## BioID proximity proteome of PCIF1 (CAPAM) in human HEK293 T-REx Flp-In cells, compared with nuclear-targeted BirA*

PCIF1 (CAPAM) is the methyltransferase that converts the cap-adjacent adenosine of mRNAs to m6Am. It binds the Ser5-phosphorylated C-terminal domain of RNA polymerase II. Human HEK293 T-REx Flp-In cells carrying a doxycycline-inducible BirA*-PCIF1 fusion were induced and given biotin for 24 h, and proteins near the bait were captured on streptavidin beads. The comparison is with cells expressing BirA* fused to a nuclear localisation signal, which labels nucleoplasmic proteins nonspecifically.

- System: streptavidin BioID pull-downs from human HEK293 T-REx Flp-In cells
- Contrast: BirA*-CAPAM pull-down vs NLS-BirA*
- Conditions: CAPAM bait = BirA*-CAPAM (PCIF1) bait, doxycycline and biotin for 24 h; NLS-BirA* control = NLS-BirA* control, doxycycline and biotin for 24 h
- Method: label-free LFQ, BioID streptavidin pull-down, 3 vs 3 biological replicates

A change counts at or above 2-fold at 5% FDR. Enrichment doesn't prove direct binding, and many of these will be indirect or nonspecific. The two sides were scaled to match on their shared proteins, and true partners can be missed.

Of 878 proteins tested, 102 were enriched.

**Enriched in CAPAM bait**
Gene name	Protein id	Name	Fold change	Consistent replicates	q
POLR2A	P24928	DNA-directed RNA polymerase II subunit RPB1	340x	3/3	8e-09
GON4L	Q3T8J9	GON-4-like protein	53x	3/3	3e-06
NCOR2	Q9Y618	Nuclear receptor corepressor 2	17x	3/3	1e-07
SETD1A	O15047	Histone-lysine N-methyltransferase SETD1A	10x	3/3	6e-07
CBLL1	Q75N03	E3 ubiquitin-protein ligase Hakai	8.5x	3/3	7e-06
RPL39P5/RPL39	Q59GN2	Putative ribosomal protein eL39-like 5	6.3x	3/3	0.001
CPSF7	Q8N684	Cleavage and polyadenylation specificity factor subunit 7	6.1x	3/3	2e-05
ARID1A	O14497	AT-rich interactive domain-containing protein 1A	5.7x	3/3	1e-07
RPRD2	Q5VT52	Regulation of nuclear pre-mRNA domain-containing protein 2	5.3x	3/3	7e-08
WAC	Q9BTA9	WW domain-containing adapter protein with coiled-coil	5.2x	3/3	2e-06
KMT2D	O14686	Histone-lysine N-methyltransferase 2D	5.2x	3/3	5e-05
BCOR	Q6W2J9	BCL-6 corepressor	5.2x	3/3	7e-08
RPL37	P61927	Large ribosomal subunit protein eL37	5.1x	3/3	5e-05
CDC73	Q6P1J9	Parafibromin	4.9x	3/3	2e-06
ARID1B	Q8NFD5	AT-rich interactive domain-containing protein 1B	4.5x	3/3	5e-06
SCAF8	Q9UPN6	SR-related and CTD-associated factor 8	4.4x	3/3	3e-06
ZNF609	O15014	Zinc finger protein 609	4.3x	3/3	0.0002
NELFA	Q9H3P2	Negative elongation factor A	4.3x	3/3	3e-06
ZNF608	Q9ULD9	Zinc finger protein 608	4.3x	3/3	2e-05
TLE3	Q04726	Transducin-like enhancer protein 3	4.2x	3/3	1e-05
IRF2BP2	Q7Z5L9	Interferon regulatory factor 2-binding protein 2	3.6x	3/3	1e-05
CDK13	Q14004	Cyclin-dependent kinase 13	3.5x	3/3	1e-05
TFAP2A	P05549	Transcription factor AP-2-alpha	3.4x	3/3	0.0001
GSE1	Q14687	Genetic suppressor element 1	3.4x	3/3	3e-06
SAP130	Q9H0E3	Histone deacetylase complex subunit SAP130	3.4x	3/3	2e-05
YEATS2	Q9ULM3	YEATS domain-containing protein 2	3.2x	3/3	5e-06
ACLY	P53396	ATP-citrate synthase	3.2x	3/3	3e-05
PCF11	O94913	Pre-mRNA cleavage complex 2 protein Pcf11	3.1x	3/3	1e-06
CCNK	O75909	Cyclin-K	3.1x	3/3	6e-06
RBM12	Q9NTZ6	RNA-binding protein 12	3.1x	3/3	0.0002
JMJD1C	Q15652	Probable JmjC domain-containing histone demethylation protein 2C	3.1x	3/3	5e-07
DOT1L	Q8TEK3	Histone-lysine N-methyltransferase, H3 lysine-79 specific	3.1x	3/3	0.0005
DIDO1	Q9BTC0	Death-inducer obliterator 1	3x	3/3	1e-06
TUFM	P49411	Elongation factor Tu, mitochondrial	3x	3/3	0.005
SCAF1	Q9H7N4	Splicing factor, arginine/serine-rich 19	3x	3/3	3e-06
NUP98	P52948	Nuclear pore complex protein Nup98-Nup96	3x	3/3	4e-05
SCAF4	O95104	SR-related and CTD-associated factor 4	2.9x	3/3	6e-06
PHRF1	Q9P1Y6	PHD and RING finger domain-containing protein 1	2.8x	3/3	3e-05
RUVBL1	Q9Y265	RuvB-like 1	2.7x	3/3	1e-06
ZEB2	O60315	Zinc finger E-box-binding homeobox 2	2.7x	3/3	9e-05
ZC3H4	Q9UPT8	Zinc finger CCCH domain-containing protein 4	2.7x	3/3	5e-06
WRNIP1	Q96S55	ATPase WRNIP1	2.6x	3/3	7e-05
BRD4	O60885	Bromodomain-containing protein 4	2.6x	3/3	8e-06
TRPS1	Q9UHF7	Zinc finger transcription factor Trps1	2.6x	3/3	0.0002
ATP1A1/ATP1A3	P05023	Sodium/potassium-transporting ATPase subunit alpha-1	2.6x	2/2	0.001
RNF40	O75150	E3 ubiquitin-protein ligase BRE1B	2.6x	3/3	0.002
RPL27	P61353	Large ribosomal subunit protein eL27	2.6x	3/3	0.0003
CPSF6	Q16630	Cleavage and polyadenylation specificity factor subunit 6	2.5x	3/3	7e-06
TUBB	P07437	Tubulin beta chain	2.5x	3/3	2e-05
TTF1	Q15361	Transcription termination factor 1	2.5x	3/3	2e-05
SF1	Q15637	Splicing factor 1	2.5x	3/3	5e-05
RPL22	P35268	Large ribosomal subunit protein eL22	2.5x	3/3	0.0002
RPS15A	P62244	Small ribosomal subunit protein uS8	2.5x	3/3	0.0006
LYAR	Q9NX58	Cell growth-regulating nucleolar protein	2.5x	3/3	2e-05
TSHZ3	Q63HK5	Teashirt homolog 3	2.5x	3/3	0.0002
ICE1	Q9Y2F5	Little elongation complex subunit 1	2.5x	3/3	1e-05
WDR33	Q9C0J8	pre-mRNA 3' end processing protein WDR33	2.5x	3/3	3e-05
NELFE	P18615	Negative elongation factor E	2.4x	3/3	6e-06
SPDL1	Q96EA4	Protein Spindly	2.4x	3/3	6e-05
NCOR1	O75376	Nuclear receptor corepressor 1	2.3x	3/3	4e-06
CASZ1	Q86V15	Zinc finger protein castor homolog 1	2.3x	3/3	0.0002
SALL1	Q9NSC2	Sal-like protein 1	2.3x	3/3	0.003
KNL1	Q8NG31	Outer kinetochore KNL1 complex subunit KNL1	2.3x	3/3	1e-05
RACK1	P63244	Small ribosomal subunit protein RACK1	2.2x	3/3	0.006
CCNT1	O60563	Cyclin-T1	2.2x	3/3	3e-05
H1-0	P07305	Histone H1.0	2.2x	3/3	7e-06
RPL12	P30050	Large ribosomal subunit protein uL11	2.2x	3/3	0.02
NFRKB	Q6P4R8	Nuclear factor related to kappa-B-binding protein	2.2x	3/3	0.0002
TUBB4B	P68371	Tubulin beta-4B chain	2.2x	2/2	0.002
ICE2	Q659A1	Little elongation complex subunit 2	2.2x	3/3	0.006
TAF6	P49848	Transcription initiation factor TFIID subunit 6	2.2x	3/3	0.003
RBM27	Q9P2N5	RNA-binding protein 27	2.2x	3/3	6e-06
CHERP	Q8IWX8	Calcium homeostasis endoplasmic reticulum protein	2.2x	3/3	4e-05
SUPT6H	Q7KZ85	Transcription elongation factor SPT6	2.2x	3/3	0.0006
HIVEP1	P15822	Zinc finger protein 40	2.2x	3/3	1e-05
RBM6	P78332	RNA-binding protein 6	2.2x	3/3	0.0002
ZBTB33	Q86T24	Transcriptional regulator Kaiso	2.2x	3/3	3e-06
ZCCHC17	Q9NP64	Zinc finger CCHC domain-containing protein 17	2.2x	3/3	0.0002
SETD2	Q9BYW2	Histone-lysine N-methyltransferase SETD2	2.2x	3/3	2e-05
ZNF207	O43670	BUB3-interacting and GLEBS motif-containing protein ZNF207	2.1x	3/3	0.004
SYMPK	Q92797	Symplekin	2.1x	3/3	0.002
PRPF40A	O75400	Pre-mRNA-processing factor 40 homolog A	2.1x	3/3	0.0003
PRDM2	Q13029	PR domain zinc finger protein 2	2.1x	3/3	0.0004
RPL10/RPL10L	P27635	Large ribosomal subunit protein uL16	2.1x	3/3	0.0002
PRRC2B	Q5JSZ5	Protein PRRC2B	2.1x	3/3	0.001
PRR12	Q9ULL5	Proline-rich protein 12	2x	3/3	0.006
INTS12	Q96CB8	Integrator complex subunit 12	2x	3/3	0.0001
GNL3	Q9BVP2	Guanine nucleotide-binding protein-like 3	2x	3/3	0.0004
RPL29	P47914	Large ribosomal subunit protein eL29	2x	3/3	0.0006
LENG8	Q96PV6	Leukocyte receptor cluster member 8	2x	3/3	1e-05
ZDBF2	Q9HCK1	DBF4-type zinc finger-containing protein 2	2x	3/3	6e-05
TPR	P12270	Nucleoprotein TPR	2x	3/3	9e-05
EP400	Q96L91	E1A-binding protein p400	2x	3/3	5e-05
YLPM1	P49750	YLP motif-containing protein 1	2x	3/3	9e-06

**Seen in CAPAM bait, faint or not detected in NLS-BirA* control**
Gene	Accession	Name	Replicates detected
PCIF1	Q9H4Z3	mRNA (2'-O-methyladenosine-N(6)-)-methyltransferase	3/3
DDX54	Q8TDD1	ATP-dependent RNA helicase DDX54	3/3
CRAMP1	Q96RY5	Protein cramped-like	3/3
TCF7L2	Q9NQB0	Transcription factor 7-like 2	3/3
NCOA2	Q15596	Nuclear receptor coactivator 2	3/3
RNF20	Q5VTR2	E3 ubiquitin-protein ligase BRE1A	3/3
CREBBP	Q92793	CREB-binding protein	3/3
GNB4/GNB2/GNB1	Q9HAV0	Guanine nucleotide-binding protein subunit beta-4	3/3

RNA polymerase II subunit POLR2A has by far the highest measured fold change. Factors acting on the polymerase during early transcription and elongation are also enriched, including NELFA, CDC73, SCAF8, RPRD2, CDK13 and the H2B ubiquitin ligases RNF20 and RNF40.